# Mycobacterium tuberculosis 4-hydroxy-3-methylbut-2-enyl diphosphate reductase 2 (ispH2) [P9WKG1]

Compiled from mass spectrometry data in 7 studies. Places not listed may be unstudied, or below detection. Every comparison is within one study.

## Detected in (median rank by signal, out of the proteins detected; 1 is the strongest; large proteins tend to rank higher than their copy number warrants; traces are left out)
  cultured cells | rank 1300 of 2500 (7 studies, 940 to 1600)

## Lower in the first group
  Mycobacterium tuberculosis H37Ra cells grown in 7H9 medium with OADC | corramycin (0.125x MIC, 5 d) vs DMSO | 1.6x (n=4)
  cell lysate of Mycobacterium tuberculosis clinical isolate S169 cultures | acid stress pH 4.5 vs pH 6.5 | 1.8x (n=3)